Neosin, isoform A (Neos), Drosophila melanogaster

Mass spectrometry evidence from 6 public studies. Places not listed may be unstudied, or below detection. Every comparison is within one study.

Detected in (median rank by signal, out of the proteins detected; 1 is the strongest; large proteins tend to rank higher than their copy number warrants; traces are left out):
prepupa  rank 3300 of 6900 (1 study)
S2R+ cells  rank 2600 of 4200 (1 study)
larva  rank 3000 of 5000 (1 study)
head  rank 3700 of 5800 (2 studies, 3100 to 4300)

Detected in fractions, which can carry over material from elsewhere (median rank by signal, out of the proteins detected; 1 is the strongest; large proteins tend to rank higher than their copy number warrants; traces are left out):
embryo, nucleus  rank 560 of 3600 (1 study)
Kc167 cells, nucleus  rank 780 of 3600 (1 study)